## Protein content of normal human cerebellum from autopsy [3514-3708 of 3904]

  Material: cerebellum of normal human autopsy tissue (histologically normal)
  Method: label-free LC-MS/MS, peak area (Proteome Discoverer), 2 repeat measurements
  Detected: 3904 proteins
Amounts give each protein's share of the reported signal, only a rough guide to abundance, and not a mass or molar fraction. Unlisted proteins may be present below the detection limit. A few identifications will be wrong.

| Rank | Gene name | Protein id | Amount (ppm) |
| --- | --- | --- | --- |
| 3514 | SLC35A4 | L0R6Q1 | 2.8 |
| 3515 | ZC3H11A | O75152 | 2.8 |
| 3516 | STX8 | Q9UNK0 | 2.8 |
| 3517 | RASGRF1 | Q13972 | 2.8 |
| 3518 | RALBP1 | Q15311 | 2.8 |
| 3519 | AARS2 | Q5JTZ9 | 2.8 |
| 3520 | HOOK1 | Q9UJC3 | 2.8 |
| 3521 | FRMD5 | Q7Z6J6 | 2.8 |
| 3522 | FAM114A2 | Q9NRY5 | 2.8 |
| 3523 | JAK3 | P52333 | 2.8 |
| 3524 | MRTFA | Q969V6 | 2.8 |
| 3525 | STX16 | O14662 | 2.8 |
| 3526 | BSDC1 | Q9NW68 | 2.8 |
| 3527 | ZNF428 | Q96B54 | 2.7 |
| 3528 | GUF1 | Q8N442 | 2.7 |
| 3529 | CRTAC1 | Q9NQ79 | 2.7 |
| 3530 | PTPN3 | P26045 | 2.7 |
| 3531 | CIAO1 | O76071 | 2.7 |
| 3532 | OGFRL1 | Q5TC84 | 2.7 |
| 3533 | SERPINI2 | O75830 | 2.7 |
| 3534 | OTUD7B | Q6GQQ9 | 2.7 |
| 3535 | EPS15 | P42566 | 2.7 |
| 3536 | CCDC43 | Q96MW1 | 2.7 |
| 3537 | DKK3 | Q9UBP4 | 2.7 |
| 3538 | ABCB10 | Q9NRK6 | 2.7 |
| 3539 | RTL8C | A6ZKI3 | 2.7 |
| 3540 | CALCOCO1 | Q9P1Z2 | 2.7 |
| 3541 | NUP210L | Q5VU65 | 2.7 |
| 3542 | MXRA5 | Q9NR99 | 2.7 |
| 3543 | TRHDE | Q9UKU6 | 2.6 |
| 3544 | CTH | P32929 | 2.6 |
| 3545 | PIK3CA | P42336 | 2.6 |
| 3546 | LEMD2 | Q8NC56 | 2.6 |
| 3547 | RBM12B | Q8IXT5 | 2.6 |
| 3548 | MSH6 | P52701 | 2.6 |
| 3549 | DOCK4 | Q8N1I0 | 2.6 |
| 3550 | THTPA | Q9BU02 | 2.6 |
| 3551 | SLC25A27 | O95847 | 2.6 |
| 3552 | NDUFB6 | O95139 | 2.6 |
| 3553 | HMGN1 | P05114 | 2.6 |
| 3554 | KAZN | Q674X7 | 2.6 |
| 3555 | CSNK1A1 | P48729 | 2.6 |
| 3556 | TMEM120A | Q9BXJ8 | 2.6 |
| 3557 | MYBBP1A | Q9BQG0 | 2.6 |
| 3558 | SQOR | Q9Y6N5 | 2.6 |
| 3559 | CHD3 | Q12873 | 2.6 |
| 3560 | LSS | P48449 | 2.5 |
| 3561 | ARPP19 | P56211 | 2.5 |
| 3562 | GOLT1B | Q9Y3E0 | 2.5 |
| 3563 | VPS35L | Q7Z3J2 | 2.5 |
| 3564 | TMED4 | Q7Z7H5 | 2.5 |
| 3565 | CNNM3 | Q8NE01 | 2.5 |
| 3566 | NIBAN2 | Q96TA1 | 2.5 |
| 3567 | PITPNM3 | Q9BZ71 | 2.5 |
| 3568 | ZC3H14 | Q6PJT7 | 2.5 |
| 3569 | HMBS | P08397 | 2.5 |
| 3570 | CORO2A | Q92828 | 2.5 |
| 3571 | FEM1A | Q9BSK4 | 2.5 |
| 3572 | ADGRL1 | O94910 | 2.4 |
| 3573 | AAMDC | Q9H7C9 | 2.4 |
| 3574 | RAB24 | Q969Q5 | 2.4 |
| 3575 | ARIH1 | Q9Y4X5 | 2.4 |
| 3576 | RABGGTB | P53611 | 2.4 |
| 3577 | LIPC | P11150 | 2.4 |
| 3578 | ARPC1B | O15143 | 2.4 |
| 3579 | FAM114A1 | Q8IWE2 | 2.4 |
| 3580 | SEC61A1 | P61619 | 2.4 |
| 3581 | FAM136A | Q96C01 | 2.4 |
| 3582 | SMCR8 | Q8TEV9 | 2.4 |
| 3583 | HTD2 | P86397 | 2.4 |
| 3584 | SERPINB8 | P50452 | 2.4 |
| 3585 | DDX46 | Q7L014 | 2.4 |
| 3586 | SPHK2 | Q9NRA0 | 2.4 |
| 3587 | CDH15 | P55291 | 2.4 |
| 3588 | TPRKB | Q9Y3C4 | 2.4 |
| 3589 | ORC4 | O43929 | 2.4 |
| 3590 | UBAP1 | Q9NZ09 | 2.4 |
| 3591 | STAMBPL1 | Q96FJ0 | 2.4 |
| 3592 | SCYL2 | Q6P3W7 | 2.3 |
| 3593 | STRN | O43815 | 2.3 |
| 3594 | CTSA | P10619 | 2.3 |
| 3595 | EMC2 | Q15006 | 2.3 |
| 3596 | GNG5 | P63218 | 2.3 |
| 3597 | IRF2BP2 | Q7Z5L9 | 2.3 |
| 3598 | CLCN6 | P51797 | 2.3 |
| 3599 | SYBU | Q9NX95 | 2.3 |
| 3600 | SBNO1 | A3KN83 | 2.3 |
| 3601 | RNF40 | O75150 | 2.3 |
| 3602 | NUP155 | O75694 | 2.3 |
| 3603 | EIF2B5 | Q13144 | 2.3 |
| 3604 | TMED8 | Q6PL24 | 2.2 |
| 3605 | PLXNB3 | Q9ULL4 | 2.2 |
| 3606 | IGSF1 | Q8N6C5 | 2.2 |
| 3607 | RNF20 | Q5VTR2 | 2.2 |
| 3608 | RFC1 | P35251 | 2.2 |
| 3609 | PPP1R9B | Q96SB3 | 2.2 |
| 3610 | PCNA | P12004 | 2.2 |
| 3611 | EML2 | O95834 | 2.2 |
| 3612 | MCAT | Q8IVS2 | 2.2 |
| 3613 | CHMP2B | Q9UQN3 | 2.2 |
| 3614 | CSTF2T | Q9H0L4 | 2.2 |
| 3615 | LRRC14 | Q15048 | 2.2 |
| 3616 | UFSP2 | Q9NUQ7 | 2.1 |
| 3617 | RSL1D1 | O76021 | 2.1 |
| 3618 | ATXN2L | Q8WWM7 | 2.1 |
| 3619 | SCG3 | Q8WXD2 | 2.1 |
| 3620 | CYBB | P04839 | 2.1 |
| 3621 | EIF2B1 | Q14232 | 2.1 |
| 3622 | CMC4 | P56277 | 2.1 |
| 3623 | METAP2 | P50579 | 2.1 |
| 3624 | TBCEL | Q5QJ74 | 2.1 |
| 3625 | PDK3 | Q15120 | 2.1 |
| 3626 | SLC2A6 | Q9UGQ3 | 2.1 |
| 3627 | PTP4A2 | Q12974 | 2.1 |
| 3628 | PTP4A1 | Q93096 | 2.1 |
| 3629 | SIN3A | Q96ST3 | 2.1 |
| 3630 | EMC7 | Q9NPA0 | 2.1 |
| 3631 | PISD | Q9UG56 | 2 |
| 3632 | COPE | O14579 | 2 |
| 3633 | TUBGCP2 | Q9BSJ2 | 2 |
| 3634 | LTN1 | O94822 | 2 |
| 3635 | DNMT1 | P26358 | 2 |
| 3636 | LZTFL1 | Q9NQ48 | 2 |
| 3637 | GTPBP1 | O00178 | 2 |
| 3638 | WASHC4 | Q2M389 | 2 |
| 3639 | CBLB | Q13191 | 2 |
| 3640 | CCDC6 | Q16204 | 1.9 |
| 3641 | PPP1R3F | Q6ZSY5 | 1.9 |
| 3642 | PDZD8 | Q8NEN9 | 1.9 |
| 3643 | SARM1 | Q6SZW1 | 1.9 |
| 3644 | PTPN9 | P43378 | 1.9 |
| 3645 | CDV3 | Q9UKY7 | 1.9 |
| 3646 | KDM1A | O60341 | 1.9 |
| 3647 | CHN1 | P15882 | 1.9 |
| 3648 | SMPD3 | Q9NY59 | 1.9 |
| 3649 | TXNDC12 | O95881 | 1.9 |
| 3650 | AIF1L | Q9BQI0 | 1.9 |
| 3651 | MRPL50 | Q8N5N7 | 1.9 |
| 3652 | PNPT1 | Q8TCS8 | 1.9 |
| 3653 | MGRN1 | O60291 | 1.9 |
| 3654 | SNX18 | Q96RF0 | 1.9 |
| 3655 | SELENOW | P63302 | 1.9 |
| 3656 | MFSD10 | Q14728 | 1.9 |
| 3657 | PPIG | Q13427 | 1.9 |
| 3658 | SYT7 | O43581 | 1.9 |
| 3659 | KIF3A | Q9Y496 | 1.9 |
| 3660 | STT3A | P46977 | 1.9 |
| 3661 | CARM1 | Q86X55 | 1.9 |
| 3662 | ARHGAP17 | Q68EM7 | 1.9 |
| 3663 | SEPTIN1 | Q8WYJ6 | 1.9 |
| 3664 | TCP11L1 | Q9NUJ3 | 1.9 |
| 3665 | UAP1 | Q16222 | 1.9 |
| 3666 | KIDINS220 | Q9ULH0 | 1.9 |
| 3667 | FAM177A1 | Q8N128 | 1.9 |
| 3668 | DHRS13 | Q6UX07 | 1.9 |
| 3669 | RELA | Q04206 | 1.9 |
| 3670 | RBM22 | Q9NW64 | 1.9 |
| 3671 | CSNK1D | P48730 | 1.8 |
| 3672 | CSNK1E | P49674 | 1.8 |
| 3673 | CTSZ | Q9UBR2 | 1.8 |
| 3674 | DHX38 | Q92620 | 1.8 |
| 3675 | NINJ1 | Q92982 | 1.8 |
| 3676 | NUP107 | P57740 | 1.8 |
| 3677 | MYO3A | Q8NEV4 | 1.8 |
| 3678 | ATP6V1G1 | O75348 | 1.8 |
| 3679 | SERPIND1 | P05546 | 1.8 |
| 3680 | CEP170 | Q5SW79 | 1.8 |
| 3681 | AKAP8L | Q9ULX6 | 1.8 |
| 3682 | TRIR | Q9BQ61 | 1.8 |
| 3683 | MVK | Q03426 | 1.8 |
| 3684 | FAM171B | Q6P995 | 1.8 |
| 3685 | KBTBD6 | Q86V97 | 1.8 |
| 3686 | BECN1 | Q14457 | 1.7 |
| 3687 | AIFM3 | Q96NN9 | 1.7 |
| 3688 | AGPS | O00116 | 1.7 |
| 3689 | SH3KBP1 | Q96B97 | 1.7 |
| 3690 | BORCS5 | Q969J3 | 1.7 |
| 3691 | LARP1 | Q6PKG0 | 1.7 |
| 3692 | HECW2 | Q9P2P5 | 1.7 |
| 3693 | RAD50 | Q92878 | 1.7 |
| 3694 | TOMM22 | Q9NS69 | 1.7 |
| 3695 | NEUROD2 | Q15784 | 1.7 |
| 3696 | ADPGK | Q9BRR6 | 1.7 |
| 3697 | TMEM214 | Q6NUQ4 | 1.7 |
| 3698 | SCYL1 | Q96KG9 | 1.7 |
| 3699 | CPEB4 | Q17RY0 | 1.7 |
| 3700 | DHRS11 | Q6UWP2 | 1.7 |
| 3701 | ALCAM | Q13740 | 1.6 |
| 3702 | REPS2 | Q8NFH8 | 1.6 |
| 3703 | CLIP3 | Q96DZ5 | 1.6 |
| 3704 | DENND10 | Q8TCE6 | 1.6 |
| 3705 | ADCY2 | Q08462 | 1.6 |
| 3706 | NDUFAF5 | Q5TEU4 | 1.6 |
| 3707 | UBTD2 | Q8WUN7 | 1.6 |
| 3708 | CHM | P24386 | 1.6 |